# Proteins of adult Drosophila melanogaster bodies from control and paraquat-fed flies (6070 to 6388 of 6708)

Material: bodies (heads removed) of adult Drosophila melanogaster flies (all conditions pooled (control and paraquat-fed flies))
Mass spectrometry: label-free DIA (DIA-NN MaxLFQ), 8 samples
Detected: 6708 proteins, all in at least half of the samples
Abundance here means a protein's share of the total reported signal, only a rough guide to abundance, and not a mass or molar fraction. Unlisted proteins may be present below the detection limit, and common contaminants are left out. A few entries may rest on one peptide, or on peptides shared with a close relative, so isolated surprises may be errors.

| rank | gene | protein | share (ppm) |
| --- | --- | --- | --- |
| 6070 | ppk26 | Pickpocket 26 | 3.2 |
| 6071 | Pde9 | High affinity cGMP-specific 3',5'-cyclic phosphodiesterase 9A | 3.2 |
| 6072 | ball | Nucleosomal histone kinase 1 | 3.2 |
| 6073 | ptch | 28S rRNA (uridine-N(3))-methyltransferase | 3.2 |
| 6074 | Dhdds | Alkyl transferase | 3.2 |
| 6075 | Dmel\CG5776 | LD25466p | 3.2 |
| 6076 | fusl | Fuseless, isoform A | 3.2 |
| 6077 | Sap130 | Sin3A-associated protein 130, isoform C | 3.2 |
| 6078 | Dmel\CG18302 | Lipase | 3.2 |
| 6079 | MTPAP | Poly(A) RNA polymerase, mitochondrial | 3.2 |
| 6080 | Drep2 | DNAation factor-related protein 2, isoform B | 3.2 |
| 6081 | Dmel\CG34021 | GEO02358p1 | 3.2 |
| 6082 | GatC | Glutamyl-tRNA(Gln) amidotransferase subunit C, mitochondrial | 3.2 |
| 6083 | cg11777 | Peptidyl-prolyl cis-trans isomerase | 3.2 |
| 6084 | Hez | LSM12 homolog B | 3.2 |
| 6085 | hep | Dual specificity mitogen-activated protein kinase kinase hemipterous | 3.2 |
| 6086 | carboxypeptidase b1 | RE13502p | 3.2 |
| 6087 | Amnionless | Protein amnionless | 3.2 |
| 6088 | Rbm13 | Protein MAK16 homolog | 3.2 |
| 6089 | Dmel\CG9101 | IP07274p | 3.2 |
| 6090 | Nsun6 | FI01826p | 3.2 |
| 6091 | Dmel\CG4942 | LD38503p | 3.2 |
| 6092 | c12.1 | Protein CWC15 homolog | 3.2 |
| 6093 | Mettl9 | GH17155p | 3.1 |
| 6094 | CG15055 | Uncharacterized protein, isoform E | 3.1 |
| 6095 | BcDNA:GH04922 | Uncharacterized protein, isoform A | 3.1 |
| 6096 | Pop1 | FI18256p1 | 3.1 |
| 6097 | CG34039-RA | IP19808p | 3.1 |
| 6098 | cg4269 | FI14129p | 3.1 |
| 6099 | RAF2 | LD37257p | 3.1 |
| 6100 | Br140 | Bromodomain-containing protein homolog | 3.1 |
| 6101 | MED4 | Mediator of RNA polymerase II transcription subunit 4 | 3.1 |
| 6102 | ATbp | AT-rich binding protein | 3.1 |
| 6103 | Dmel\CG7728 | LD38375p | 3.1 |
| 6104 | Dmel\CG11257 | Cytochrome-b5 reductase | 3.1 |
| 6105 | uri | Unconventional prefoldin RPB5 interactor-like protein | 3.1 |
| 6106 | CG6471 | AT27928p | 3.1 |
| 6107 | CG15447 | LD23009p | 3.1 |
| 6108 | Dmel\CG40470 | FI02158p | 3.1 |
| 6109 | Dab | Protein disabled | 3.1 |
| 6110 | Dmel\CG17764 | Uncharacterized protein | 3.1 |
| 6111 | GstD7 | Glutathione S-transferase D7 | 3.1 |
| 6112 | Cdc2rk | Cdc2-related kinase | 3.1 |
| 6113 | IntS9 | Integrator complex subunit 9 | 3.1 |
| 6114 | Dmel\CG8516 | Uncharacterized protein | 3.1 |
| 6115 | stc | Protein shuttle craft | 3.1 |
| 6116 | Shark | Tyrosine-protein kinase Shark | 3.1 |
| 6117 | Cdk7 | Cell division protein kinase 7 | 3.1 |
| 6118 | retinin | Retinin | 3.1 |
| 6119 | CycT | Cyclin-T | 3.1 |
| 6120 | phtf | Protein phtf | 3.1 |
| 6121 | Dmel\CG3907 | GH07226p | 3.1 |
| 6122 | CG8611 | Probable ATP-dependent RNA helicase CG8611 | 3.1 |
| 6123 | PIG-N | GPI ethanolamine phosphate transferase 1 | 3.1 |
| 6124 | BcDNA:GH03108 | DnaJ homolog subfamily C member 21 | 3 |
| 6125 | Dmel\CG13003 | Uncharacterized protein, isoform B | 3 |
| 6126 | CG42683 | Uncharacterized protein, isoform A | 3 |
| 6127 | Dmel\CG7460 | Uncharacterized protein, isoform B | 3 |
| 6128 | Cyp4e3 | Cytochrome P450 4e3 | 3 |
| 6129 | scaf | Inactive serine protease scarface | 3 |
| 6130 | anon-EST:Posey170 | Uncharacterized protein, isoform E | 3 |
| 6131 | PolG1 | DNA polymerase subunit gamma-1, mitochondrial | 3 |
| 6132 | Dmel\CG18765 | IP10846p | 3 |
| 6133 | Cdc16 | Cell division cycle 16 | 3 |
| 6134 | Grip84 | Gamma-tubulin complex component 2 homolog | 3 |
| 6135 | Xpd | General transcription and DNA repair factor IIH helicase subunit XPD | 3 |
| 6136 | MED19 | Mediator of RNA polymerase II transcription subunit 19 | 3 |
| 6137 | omd | Integrator complex subunit 5 | 3 |
| 6138 | Dmel\CG16852 | Uncharacterized protein | 3 |
| 6139 | EG:100G10.1 | EG:100G10.1 protein | 3 |
| 6140 | Pif1A | PFTAIRE-interacting factor 1A, isoform H | 3 |
| 6141 | Dmel\CG34426 | Chitin-binding type-2 domain-containing protein | 3 |
| 6142 | Dmel\CG41378 | Uncharacterized protein, isoform B | 3 |
| 6143 | Dmel\CG43055 | C-type lectin domain-containing protein | 3 |
| 6144 | Hsp67Bc | Heat shock protein 67B3 | 3 |
| 6145 | Uvrag | UV radiation resistance-associated gene protein | 3 |
| 6146 | mthl5 | Probable G-protein coupled receptor Mth-like 5 | 3 |
| 6147 | Pi3K21B | Pi3K21B, isoform B | 3 |
| 6148 | barc | Barricade, isoform A | 3 |
| 6149 | Dmel\CG14696 | Arrestin_C domain-containing protein | 3 |
| 6150 | Fur1 | Furin-like protease 1, isoforms 1/1-X/2 | 3 |
| 6151 | Spn43Ad | RE27547p | 3 |
| 6152 | Hgsnat | Heparan-alpha-glucosaminide N-acetyltransferase, isoform A | 3 |
| 6153 | Traf-like | RE66324p | 3 |
| 6154 | MED27 | Mediator of RNA polymerase II transcription subunit 27 | 3 |
| 6155 | Takl2 | Mitogen-activated protein kinase kinase kinase | 3 |
| 6156 | CG42325 | Uncharacterized protein, isoform A | 3 |
| 6157 | Cyp4s3 | Probable cytochrome P450 4s3 | 3 |
| 6158 | Shal | Potassium voltage-gated channel protein Shal | 2.9 |
| 6159 | Mnt | Mnt, isoform I | 2.9 |
| 6160 | DAAM | Dishevelled associated activator of morphogenesis, isoform D | 2.9 |
| 6161 | FAM21 | WASH complex subunit 2 | 2.9 |
| 6162 | Dmel\CG12325 | LD10780p | 2.9 |
| 6163 | Crys | Crystallin, isoform A | 2.9 |
| 6164 | Mer | Moesin/ezrin/radixin homolog 2 | 2.9 |
| 6165 | Dmel\CG8478 | Uncharacterized protein, isoform D | 2.9 |
| 6166 | Dmel\CG7974 | GM02612p | 2.9 |
| 6167 | Dmel\CG9806 | Aminopeptidase | 2.9 |
| 6168 | Dmel\CG9003 | Uncharacterized protein, isoform B | 2.9 |
| 6169 | CG3527 | Ribosomal RNA small subunit methyltransferase NEP1 | 2.9 |
| 6170 | Dmel\CG11044 | F-box domain-containing protein | 2.9 |
| 6171 | oaf | Out at first protein | 2.9 |
| 6172 | tub | Protein Tube | 2.9 |
| 6173 | Pen | Importin subunit alpha | 2.9 |
| 6174 | ssp | LD31163p | 2.9 |
| 6175 | wrapper | GH03113p | 2.9 |
| 6176 | CG9524 | Uncharacterized protein, isoform B | 2.9 |
| 6177 | CG9154 | Protein-lysine N-methyltransferase CG9154 | 2.9 |
| 6178 | Dmel\CG14435 | E3 ubiquitin-protein ligase ZNRF1 | 2.9 |
| 6179 | Mef2 | Myocyte-specific enhancer factor 2 | 2.9 |
| 6180 | milt | Trafficking kinesin-binding protein milt | 2.9 |
| 6181 | Dmel\CG44013 | Uncharacterized protein, isoform B | 2.9 |
| 6182 | Dmel\CG5043 | LP16783p | 2.9 |
| 6183 | Dmel\CG11123 | RH42110p | 2.9 |
| 6184 | Adgf-E | Adenosine deaminase | 2.9 |
| 6185 | Mettl14 | N(6)-adenosine-methyltransferase non-catalytic subunit METTL14 | 2.9 |
| 6186 | Dmel\CG10286 | GH12023p | 2.9 |
| 6187 | Dmel\CG10600 | Uncharacterized protein, isoform B | 2.9 |
| 6188 | w | Protein white | 2.9 |
| 6189 | Cpr11B | CG2555-PA | 2.9 |
| 6190 | kay | Transcription factor kayak, isoforms A/B/F | 2.9 |
| 6191 | Dysb | Dysbindin protein homolog | 2.9 |
| 6192 | dsd | Distracted, isoform B | 2.8 |
| 6193 | mmd | Mind-meld, isoform J | 2.8 |
| 6194 | Stlk | STE20-related kinase adapter protein stlk | 2.8 |
| 6195 | Asun | Protein asunder | 2.8 |
| 6196 | RIOK1 | Serine/threonine-protein kinase RIO1 | 2.8 |
| 6197 | cpx | Complexin | 2.8 |
| 6198 | anon-WO0140519.135 | Uncharacterized protein | 2.8 |
| 6199 | AAN09619 | Uncharacterized protein, isoform D | 2.8 |
| 6200 | Dmel\CG13367 | EG:115C2.8 protein | 2.8 |
| 6201 | Dmel\CG7255 | Uncharacterized protein, isoform F | 2.8 |
| 6202 | Hou | Houki | 2.8 |
| 6203 | Pyroxd1 | Pyridine nucleotide-disulfide oxidoreductase domain-containing protein 1 | 2.8 |
| 6204 | CG4410 | Uncharacterized protein | 2.8 |
| 6205 | RasGAP1 | GTPase-activating protein | 2.8 |
| 6206 | TTLL4A | Tubulin tyrosine ligase-like 4A, isoform D | 2.8 |
| 6207 | BRWD3 | BRWD3 | 2.8 |
| 6208 | Ssk | Protein snakeskin | 2.8 |
| 6209 | Dmel\CG2574 | AT30415p | 2.8 |
| 6210 | RIOK2 | Non-specific serine/threonine protein kinase | 2.8 |
| 6211 | BG:BACR44L22.2 | Metalloendopeptidase | 2.8 |
| 6212 | Ugt302E1 | UDP-glucuronosyltransferase | 2.8 |
| 6213 | qless | All trans-polyprenyl-diphosphate synthase PDSS1 | 2.8 |
| 6214 | Dmel\CG31643 | LD32258p | 2.7 |
| 6215 | Proc-R | Proctolin receptor, isoform A | 2.7 |
| 6216 | Dme_CG9270 | Uncharacterized protein | 2.7 |
| 6217 | CG18499 | Uncharacterized protein, isoform A | 2.7 |
| 6218 | hubl | Hug-bell, isoform A | 2.7 |
| 6219 | Tim13 | Mitochondrial import inner membrane translocase subunit Tim13 | 2.7 |
| 6220 | Dmel\CG11373 | GEO11550p1 | 2.7 |
| 6221 | rha | Rha | 2.7 |
| 6222 | Alg13 | N-acetylglucosaminyldiphosphodolichol N-acetylglucosaminyltransferase | 2.7 |
| 6223 | Pgant35A | Polypeptide N-acetylgalactosaminyltransferase 35A | 2.7 |
| 6224 | bon | Bonus, isoform C | 2.7 |
| 6225 | ste24b | CAAX prenyl protease | 2.7 |
| 6226 | Dmel\CG7379 | Inhibitor of growth protein | 2.7 |
| 6227 | PQBP1 | LD40504p | 2.7 |
| 6228 | Dmel\CG15306 | Uncharacterized protein, isoform A | 2.7 |
| 6229 | Idua | Alpha-L-iduronidase | 2.7 |
| 6230 | put | Serine/threonine-protein kinase receptor | 2.7 |
| 6231 | CG13923 | AT01075p | 2.7 |
| 6232 | Dmel\CG14631 | IP05715p | 2.7 |
| 6233 | CycH | Cyclin-H | 2.7 |
| 6234 | Obp18a | Odorant-binding protein 18a | 2.7 |
| 6235 | Dmel\CG42465 | BPTI/Kunitz inhibitor domain-containing protein | 2.6 |
| 6236 | Irbp18 | GEO08928p1 | 2.6 |
| 6237 | CG15051 | RE70879p | 2.6 |
| 6238 | BEST:LD29336 | CG8326-PA | 2.6 |
| 6239 | Chpf | Hexosyltransferase | 2.6 |
| 6240 | Dmel\CG7191 | HL01609p | 2.6 |
| 6241 | simj | Simjang, isoform E | 2.6 |
| 6242 | Dmel\CG15125 | Uncharacterized protein, isoform B | 2.6 |
| 6243 | CDK2AP1 | CDK2-associated protein 1, isoform B | 2.6 |
| 6244 | PAN2 | PAN2-PAN3 deadenylation complex catalytic subunit PAN2 | 2.6 |
| 6245 | para | Sodium channel protein para | 2.6 |
| 6246 | Dmel\CG6937 | RRM domain-containing protein | 2.6 |
| 6247 | Dmel\CG7384 | LD46023p | 2.6 |
| 6248 | miple2 | Midkine and pleiotrophin 2, isoform D | 2.6 |
| 6249 | Su(var)2-10 | Suppressor of variegation 2-10, isoform I | 2.6 |
| 6250 | Smyd4-2 | RE32936p | 2.6 |
| 6251 | Josd | Josephin-like protein | 2.6 |
| 6252 | Dmel\CG14650 | LD26442p | 2.6 |
| 6253 | ZnT41F | LD05335p | 2.6 |
| 6254 | CG18415 | Peptidase_M14 domain-containing protein | 2.6 |
| 6255 | Dmel\CG15046 | FI18411p1 | 2.6 |
| 6256 | Hen1 | Small RNA 2'-O-methyltransferase | 2.6 |
| 6257 | sno | Protein strawberry notch | 2.6 |
| 6258 | CG10428 | Glutathione S-transferase C-terminal domain-containing protein homolog | 2.6 |
| 6259 | Dmel\CG8675 | CG8675-PA | 2.6 |
| 6260 | Pex5 | Peroxisomal targeting signal 1 receptor | 2.6 |
| 6261 | Klp64D | Kinesin-like protein | 2.6 |
| 6262 | Dmel\CG3342 | GH18625p | 2.6 |
| 6263 | NfI | Nuclear factor I, isoform B | 2.6 |
| 6264 | Atf-2 | LP09747p | 2.6 |
| 6265 | pepCG2111 | Aminopeptidase | 2.6 |
| 6266 | oxt | Xylosyltransferase oxt | 2.6 |
| 6267 | Dmel\CG14708 | IP07109p | 2.5 |
| 6268 | Tbce | Tubulin-specific chaperone E | 2.5 |
| 6269 | Hap40 | GH09650p | 2.5 |
| 6270 | Dmel\CG17127 | Uncharacterized protein, isoform A | 2.5 |
| 6271 | FBgn0035611 | Uncharacterized protein, isoform A | 2.5 |
| 6272 | CG33999 | N-acetylgalactosaminide beta-1,3-galactosyltransferase | 2.5 |
| 6273 | Gbeta76C | Guanine nucleotide-binding protein subunit beta-2 | 2.5 |
| 6274 | Dmel\CG32240 | GH04494p | 2.5 |
| 6275 | Dmel\CG5984 | Filamin-A | 2.5 |
| 6276 | Dmel\CG14961 | Uncharacterized protein | 2.5 |
| 6277 | wfs1 | Wolframin | 2.5 |
| 6278 | Ripalpha | RIP-like protein | 2.5 |
| 6279 | Epp | Ecdysteroid-phosphate phosphatase | 2.5 |
| 6280 | IntS4 | Integrator complex subunit 4 | 2.5 |
| 6281 | CG18371-RA | Acylphosphatase | 2.5 |
| 6282 | frac | FI18763p1 | 2.5 |
| 6283 | CG9890 | Zinc finger protein 277 | 2.5 |
| 6284 | Dmel\CG4896 | Uncharacterized protein, isoform D | 2.5 |
| 6285 | polybromo | Polybromo | 2.5 |
| 6286 | Dmel\CG4563 | RE01528p | 2.5 |
| 6287 | Start1 | Steroidogenic acute regulatory protein-like | 2.5 |
| 6288 | Mcm3 | DNA replication licensing factor Mcm3 | 2.5 |
| 6289 | Sin1 | Stress-activated map kinase-interacting protein 1 | 2.5 |
| 6290 | Sdhaf3 | Succinate dehydrogenase assembly factor 3, mitochondrial | 2.5 |
| 6291 | hydra | Hydra, isoform A | 2.5 |
| 6292 | Neos | Neosin, isoform A | 2.5 |
| 6293 | mtTFB1 | Dimethyladenosine transferase 1, mitochondrial | 2.5 |
| 6294 | CG10341 | H/ACA ribonucleoprotein complex non-core subunit NAF1 | 2.5 |
| 6295 | BcDNA:LD06317 | GEO05053p1 | 2.5 |
| 6296 | Rnmt | mRNA cap guanine-N(7) methyltransferase | 2.5 |
| 6297 | Dmel\CG1622 | Pre-mRNA-splicing factor 38 | 2.5 |
| 6298 | Sos | Protein son of sevenless | 2.5 |
| 6299 | dHYPK | GEO07882p1 | 2.5 |
| 6300 | Dmel\CG9992 | GM01939p | 2.5 |
| 6301 | dSLC5A2 | GH10366p | 2.5 |
| 6302 | lectin-24Db | HL05328p | 2.5 |
| 6303 | Smr | Smrter, isoform G | 2.4 |
| 6304 | coil | Coilin | 2.4 |
| 6305 | Flacc | Fl(2)d-associated complex component | 2.4 |
| 6306 | CG9059 | Venom dipeptidyl peptidase 4 | 2.4 |
| 6307 | Aven | Apoptosis and caspase activation inhibitor, isoform A | 2.4 |
| 6308 | bgcn | Protein benign gonial cell neoplasm | 2.4 |
| 6309 | anon-15Db | Kinesin-like protein unc-104 | 2.4 |
| 6310 | hmw | Protein hemingway | 2.4 |
| 6311 | dom | Helicase domino | 2.4 |
| 6312 | Rpn13R | AT31219p | 2.4 |
| 6313 | Dmel\CG42713 | Uncharacterized protein, isoform A | 2.4 |
| 6314 | Dmel\CG6191 | Uncharacterized protein, isoform C | 2.4 |
| 6315 | Hydr2 | Abhydrolase domain-containing protein 2 | 2.4 |
| 6316 | shakB | Innexin shaking-B | 2.4 |
| 6317 | MED17 | Mediator of RNA polymerase II transcription subunit 17 | 2.4 |
| 6318 | Dmel\CG1909 | GH22690p | 2.4 |
| 6319 | Vhl | Protein Vhl | 2.4 |
| 6320 | Tis11 | Protein TIS11 | 2.4 |
| 6321 | PLCXD | Phosphatidylinositol-specific phospholipase C X domain containing, isoform A | 2.4 |
| 6322 | APC10 | Anaphase-promoting complex subunit 10 | 2.4 |
| 6323 | Map60 | LD02709p | 2.4 |
| 6324 | wapl | Protein wings apart-like | 2.4 |
| 6325 | thoc6 | THO complex subunit 6 | 2.4 |
| 6326 | Phax | Phosphorylated adapter RNA export protein | 2.4 |
| 6327 | Dmel\CG2291 | AT16234p | 2.4 |
| 6328 | EG:BACN32G11.2 | EG:BACN32G11.2 protein | 2.4 |
| 6329 | Dmel\CG17230 | GH24095p | 2.3 |
| 6330 | crol | CROL ALPHA | 2.3 |
| 6331 | CG10057 | LD36051p | 2.3 |
| 6332 | Taf4 | Transcription initiation factor TFIID subunit 4 | 2.3 |
| 6333 | Dmel\CG14544 | tRNA (adenine(58)-N(1))-methyltransferase catalytic subunit TRMT61A | 2.3 |
| 6334 | NiPp1 | Nuclear inhibitor of protein phosphatase 1 | 2.3 |
| 6335 | Dmel\CG9839 | LD40589p | 2.3 |
| 6336 | BG:DS09218.3 | GEO06505p1 | 2.3 |
| 6337 | CG42286 | Uncharacterized protein, isoform E | 2.3 |
| 6338 | CG30384;CG30385;CG11074 | AT21895p | 2.3 |
| 6339 | CkIIbeta2 | Casein kinase II subunit beta' | 2.3 |
| 6340 | Cpr72Ec | Cuticular protein 72Ec | 2.3 |
| 6341 | Adcy1 | Adenylate cyclase 1 | 2.3 |
| 6342 | Fadd | Fas-associated death domain protein | 2.3 |
| 6343 | CG32590 | BLOC-1-related complex subunit 8 homolog | 2.3 |
| 6344 | Fife | Fife, isoform D | 2.3 |
| 6345 | betaTub65B | beta-Tubulin at 65B | 2.3 |
| 6346 | Dmel\CG7519 | RE39629p | 2.3 |
| 6347 | Dmel\CG12499 | Nucleolar pre-ribosomal-associated protein 1 | 2.3 |
| 6348 | CG15028 | Uncharacterized protein, isoform B | 2.3 |
| 6349 | Dmel\CG14974 | IP04714p | 2.3 |
| 6350 | idc | Identity crisis | 2.3 |
| 6351 | Dmel\CG42711 | Uncharacterized protein | 2.3 |
| 6352 | CG6676 | GH13859p | 2.3 |
| 6353 | CG13256 | GH12701p | 2.3 |
| 6354 | Dmel\CG2063 | LP07727p | 2.3 |
| 6355 | CT22687 | FI17111p1 | 2.3 |
| 6356 | Ssu72 | Protein-serine/threonine phosphatase | 2.3 |
| 6357 | yip3 | FI08136p | 2.3 |
| 6358 | sinah | Probable E3 ubiquitin-protein ligase sinah | 2.3 |
| 6359 | yellow-h | Dopaminechrome tautomerase | 2.3 |
| 6360 | Dmel\CG18808 | Uncharacterized protein | 2.3 |
| 6361 | PIG-H | IP07787p | 2.3 |
| 6362 | pgant10 | Putative polypeptide N-acetylgalactosaminyltransferase 10 | 2.3 |
| 6363 | Dmel\CG17385 | IP01247p | 2.2 |
| 6364 | CG16790 | U6 snRNA phosphodiesterase 1 | 2.2 |
| 6365 | Dmel\CG32170 | RE28470p | 2.2 |
| 6366 | c-SP8 | CLIP domain-containing serine protease | 2.2 |
| 6367 | Wdr24 | GATOR2 complex protein Wdr24 | 2.2 |
| 6368 | Dph7 | Diphthine methyltransferase | 2.2 |
| 6369 | btsz | Bitesize, isoform I | 2.2 |
| 6370 | Dmel\CG5292 | RE41712p | 2.2 |
| 6371 | Dmel\CG15144 | Cilia- and flagella-associated protein 91 | 2.2 |
| 6372 | Dmel\CG8173 | RE25723p | 2.2 |
| 6373 | Pde11 | Dual 3',5'-cyclic-AMP and -GMP phosphodiesterase 11 | 2.2 |
| 6374 | BEST:LD39762 | LD41638p | 2.2 |
| 6375 | Helz | Helicase with zinc finger, isoform B | 2.2 |
| 6376 | lectin-21Cb | Lectin-21Cb | 2.2 |
| 6377 | Trf2 | TATA box-binding protein-like 1 | 2.2 |
| 6378 | MrgBP | MRG/MORF4L binding protein | 2.2 |
| 6379 | Slc25A46b | FI08023p | 2.2 |
| 6380 | Dmel\CG6443 | Replication termination factor 2 | 2.2 |
| 6381 | Exn | Ephexin, isoform D | 2.2 |
| 6382 | Cirl | Latrophilin Cirl | 2.2 |
| 6383 | Cda4 | Chitin deacetylase-like 4 | 2.2 |
| 6384 | C3G | Guanine nucleotide-releasing factor 2 | 2.2 |
| 6385 | Exd2 | Exonuclease 3'-5' domain-containing protein 2 | 2.2 |
| 6386 | raskol | Ras GTPase-activating protein raskol | 2.2 |
| 6387 | ade3 | SUZ domain-containing protein 1 | 2.2 |
| 6388 | Pitslre | Serine/threonine-protein kinase PITSLRE | 2.2 |